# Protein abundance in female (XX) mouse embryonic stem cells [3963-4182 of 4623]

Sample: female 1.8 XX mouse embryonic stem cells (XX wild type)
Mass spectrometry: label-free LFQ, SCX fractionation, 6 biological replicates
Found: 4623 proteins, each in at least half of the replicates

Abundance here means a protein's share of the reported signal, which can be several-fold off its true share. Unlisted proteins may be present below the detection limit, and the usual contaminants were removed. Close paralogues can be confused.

Dlc1 [Q9R0Z9]: 4.1 ppm; Mtbp [Q8BJS8]: 4.1 ppm; Cetn3 [O35648]: 4.1 ppm; Tmem43 [Q9DBS1]: 4.1 ppm; Eno3 [P21550]: 4.1 ppm; Rmnd5a [Q80YQ8]: 4.1 ppm; Cul4a [Q3TCH7]: 4 ppm; Aplp2 [Q06335]: 4 ppm; Fars2 [Q99M01]: 4 ppm; Znf568 [E9PYI1]: 4 ppm; Arhgap21 [Q6DFV3]: 4 ppm; Arfrp1 [Q8BXL7]: 4 ppm; Gstm3 [P19639]: 4 ppm; Ppfibp2 [O35711]: 4 ppm; Slc38a2 [Q8CFE6]: 4 ppm; Map7d1 [A2AJI0]: 4 ppm; Cactin [Q9CS00]: 4 ppm; Cacul1 [Q8R0X2]: 4 ppm; Nrf1 [Q9WU00]: 4 ppm; Pmvk [Q9D1G2]: 4 ppm; Gcfc2 [Q8BKT3]: 4 ppm; Mindy3 [Q9CV28]: 4 ppm; Alg5 [Q9DB25]: 4 ppm.
Rlf [A2A7F4]: 4 ppm; Strn [O55106]: 4 ppm; Aldh5a1 [Q8BWF0]: 3.9 ppm; Eipr1 [Q8K0G5]: 3.9 ppm; Gmeb1 [Q9JL60]: 3.9 ppm; Fryl [F8VQ05]: 3.9 ppm; Vti1b [O88384]: 3.9 ppm; Wdr37 [Q8CBE3]: 3.9 ppm; Spcs3 [Q6ZWQ7]: 3.9 ppm; Gba1 [P17439]: 3.9 ppm; Smyd3 [Q9CWR2]: 3.9 ppm; Ints11 [Q9CWS4]: 3.9 ppm; Haus1 [Q8BHX1]: 3.9 ppm; Rab31/Rab22a [Q921E2]: 3.9 ppm; Mrps33 [Q9D2R8]: 3.9 ppm; Galnt1 [O08912]: 3.9 ppm; Ahdc1 [Q6PAL7]: 3.8 ppm; Trip11 [E9Q512]: 3.8 ppm; Bex4 [Q9CWT2]: 3.8 ppm; Pnpla6 [Q3TRM4]: 3.8 ppm; Ado [Q6PDY2]: 3.8 ppm; Rsbn1 [Q80T69]: 3.8 ppm; Creld1 [Q91XD7]: 3.8 ppm.
Ate1 [Q9Z2A5]: 3.8 ppm; Lgmn [O89017]: 3.8 ppm; Dapk3 [O54784]: 3.8 ppm; Spats2l [Q91WJ7]: 3.8 ppm; Erf [P70459]: 3.8 ppm; Cfap418 [Q3UJP5]: 3.8 ppm; Znf451 [Q8C0P7]: 3.8 ppm; Rchy1 [Q9CR50]: 3.8 ppm; Nepro [Q8R2U2]: 3.8 ppm; Med14 [A2ABV5]: 3.8 ppm; Gng3 [P63216]: 3.8 ppm; Spint1 [Q9R097]: 3.8 ppm; Senp1 [P59110]: 3.8 ppm; Hs2st1 [Q8R3H7]: 3.8 ppm; Itpr1 [P11881]: 3.7 ppm; Xlr3b/Xlr3c/Xlr3a [Q6P205]: 3.7 ppm; Smap1 [Q91VZ6]: 3.7 ppm; Ripk1 [Q60855]: 3.7 ppm; Arl8b [Q9CQW2]: 3.7 ppm; Tax1bp1 [Q3UKC1]: 3.7 ppm; Fkbp15 [Q6P9Q6]: 3.7 ppm; Cyb5r1 [Q9DB73]: 3.7 ppm; Lmtk2 [Q3TYD6]: 3.7 ppm.
Prmt7 [Q922X9]: 3.7 ppm; Sdcbp [O08992]: 3.7 ppm; Gcdh [Q60759]: 3.7 ppm; Yeats4 [Q9CR11]: 3.6 ppm; Abcg2 [Q7TMS5]: 3.6 ppm; Spg21 [Q9CQC8]: 3.6 ppm; Man2b1 [O09159]: 3.6 ppm; Dipk2a [Q3USZ8]: 3.6 ppm; Ndufb11 [O09111]: 3.6 ppm; Npepl1 [Q6NSR8]: 3.6 ppm; Stt3b [Q3TDQ1]: 3.6 ppm; Chchd6 [Q91VN4]: 3.6 ppm; Brca2 [P97929]: 3.6 ppm; Znf346 [Q9R0B7]: 3.6 ppm; Deptor [Q570Y9]: 3.6 ppm; Npat [Q8BMA5]: 3.6 ppm; Ubxn2a [Q99KJ0]: 3.6 ppm; Naa11 [Q3UX61]: 3.6 ppm; Xpnpep3 [B7ZMP1]: 3.6 ppm; Pttg1 [Q9CQJ7]: 3.6 ppm; Rnf214 [Q8BFU3]: 3.5 ppm; Lage3 [Q9CR70]: 3.5 ppm; Usp1 [Q8BJQ2]: 3.5 ppm.
Mafg [O54790]: 3.5 ppm; Rrp36 [Q3UFY0]: 3.5 ppm; Lrr1 [D3YY91]: 3.5 ppm; Pofut1 [Q91ZW2]: 3.5 ppm; Man2a1 [P27046]: 3.5 ppm; Tbrg1 [Q3UB74]: 3.5 ppm; Rab11fip5 [Q8R361]: 3.5 ppm; Mettl1 [Q9Z120]: 3.5 ppm; Dnase2 [P56542]: 3.5 ppm; Map7 [O88735]: 3.5 ppm; Tlk2 [O55047]: 3.5 ppm; Kdm1b [Q8CIG3]: 3.5 ppm; Samd1 [D3YXK1]: 3.5 ppm; Nudt11/Nudt10 [P0C028]: 3.5 ppm; Urah [Q9CRB3]: 3.5 ppm; Trim32 [Q8CH72]: 3.5 ppm; Znf318 [Q99PP2]: 3.5 ppm; Gpatch1 [Q9DBM1]: 3.4 ppm; Bet1 [O35623]: 3.4 ppm; Phactr4 [Q501J7]: 3.4 ppm; Tacc1 [Q6Y685]: 3.4 ppm; Actn3 [O88990]: 3.4 ppm; Anapc13 [Q8R034]: 3.4 ppm.
Mars2 [Q499X9]: 3.4 ppm; Dpp9 [Q8BVG4]: 3.4 ppm; Prkcd [P28867]: 3.4 ppm; Tpmt [O55060]: 3.4 ppm; Lars2 [Q8VDC0]: 3.4 ppm; Zrsr2/Zrsr2-ps1 [Q62377]: 3.4 ppm; Atp7a [Q64430]: 3.4 ppm; Nes [Q6P5H2]: 3.4 ppm; Ddx19b [Q8BZY3]: 3.4 ppm; Numbl [O08919]: 3.4 ppm; Surf2 [P09926]: 3.4 ppm; Wee1 [P47810]: 3.4 ppm; Tgif2 [Q8C0Y1]: 3.4 ppm; Nme7 [Q9QXL8]: 3.4 ppm; Uxt [Q9WTZ0]: 3.4 ppm; Smtn [Q921U8]: 3.4 ppm; Exoc5 [Q3TPX4]: 3.4 ppm; Pstk [Q8BP74]: 3.3 ppm; Fcsk [Q7TMC8]: 3.3 ppm; Xpo6 [Q924Z6]: 3.3 ppm; Ubp1 [Q811S7]: 3.3 ppm; Cenpq [Q9CPQ5]: 3.3 ppm; Kmt2d [Q6PDK2]: 3.3 ppm.
Atg7 [Q9D906]: 3.3 ppm; Hscb [Q8K3A0]: 3.3 ppm; Papss1 [Q60967]: 3.3 ppm; Bckdk [O55028]: 3.3 ppm; UPF0449 protein C19orf25 homolog (Q9D7E4): 3.3 ppm; Ccdc137 [Q8R0K4]: 3.3 ppm; Dpp7 [Q9ET22]: 3.3 ppm; Cenpc [P49452]: 3.3 ppm; Tssc4 [Q9JHE7]: 3.3 ppm; Ddx11 [Q6AXC6]: 3.3 ppm; Med22 [Q62276]: 3.3 ppm; Wdr76 [A6PWY4]: 3.3 ppm; Gpatch8 [A2A6A1]: 3.3 ppm; Bsdc1 [Q80Y55]: 3.3 ppm; Tor1aip2 [Q8BYU6]: 3.3 ppm; Fn3krp [Q8K274]: 3.3 ppm; Cdyl [Q9WTK2]: 3.3 ppm; Rcn2 [Q8BP92]: 3.3 ppm; Znf609 [Q8BZ47]: 3.3 ppm; Coq9 [Q8K1Z0]: 3.3 ppm; Hus1 [Q8BQY8]: 3.3 ppm; Patz1 [Q5NBY9]: 3.3 ppm; Inpp5b [Q8K337]: 3.2 ppm.
Mtmr3 [Q8K296]: 3.2 ppm; Mob2 [Q8VI63]: 3.2 ppm; Ndufaf1 [Q9CWX2]: 3.2 ppm; Llgl1 [Q80Y17]: 3.2 ppm; Flcn [Q8QZS3]: 3.2 ppm; Cotl1 [Q9CQI6]: 3.2 ppm; Atp6v0a2 [P15920]: 3.2 ppm; Cdh3 [P10287]: 3.2 ppm; Tenm4 [Q3UHK6]: 3.2 ppm; Stx7 [O70439]: 3.2 ppm; Pip4p1 [Q3TWL2]: 3.2 ppm; Mrps14 [Q9CR88]: 3.2 ppm; Nadk2 [Q8C5H8]: 3.2 ppm; Ppp2cb [P62715]: 3.2 ppm; Prr12 [E9PYL2]: 3.2 ppm; Gtf2a1 [Q99PM3]: 3.2 ppm; Ypel5 [P62700]: 3.2 ppm; Dda1 [Q9D9Z5]: 3.2 ppm; Specc1l [Q2KN98]: 3.2 ppm; Nt5c3a [Q9D020]: 3.2 ppm; Uncharacterized protein C3orf38 homolog (Q3TTL0): 3.2 ppm; Clp1 [Q99LI9]: 3.2 ppm; Podxl [Q9R0M4]: 3.2 ppm.
Gnpda2 [Q9CRC9]: 3.1 ppm; Commd1 [Q8K4M5]: 3.1 ppm; Myh11 [O08638]: 3.1 ppm; Abi2 [P62484]: 3.1 ppm; Src [P05480]: 3.1 ppm; Acss2 [Q9QXG4]: 3.1 ppm; Ubr1 [O70481]: 3.1 ppm; Frmd8 [Q3UFK8]: 3.1 ppm; Qrsl1 [Q9CZN8]: 3.1 ppm; A0A2I3BR92: 3.1 ppm; Stard5 [Q9EPQ7]: 3.1 ppm; Bnip1 [Q6QD59]: 3.1 ppm; Cbfb [Q08024]: 3.1 ppm; Ube4a [E9Q735]: 3.1 ppm; Vrk2 [Q8BN21]: 3.1 ppm; Uaca [Q8CGB3]: 3.1 ppm; Exd2 [Q8VEG4]: 3 ppm; Clspn [Q80YR7]: 3 ppm; Stx8 [O88983]: 3 ppm; Wipf2 [Q6PEV3]: 3 ppm; Orc6 [Q9WUJ8]: 3 ppm; Ppp1r12c [Q3UMT1]: 3 ppm; Prkra [Q9WTX2]: 3 ppm.
Mipep [A6H611]: 3 ppm; Pde6d [O55057]: 3 ppm; Csnk1g3/Csnk1g2/Csnk1g1 [Q8C4X2]: 3 ppm; Sirt5 [Q8K2C6]: 3 ppm; Prxl2b [Q9DB60]: 3 ppm; Commd8 [Q9CZG3]: 3 ppm; Lrrc57 [Q9D1G5]: 3 ppm; Wdr59 [Q8C0M0]: 2.9 ppm; Uprt [B1AVZ0]: 2.9 ppm; Cpped1 [Q8BFS6]: 2.9 ppm; Vwa5a [Q99KC8]: 2.9 ppm; Lyrm4 [Q8K215]: 2.9 ppm; Ino80e [D3Z3H0]: 2.9 ppm.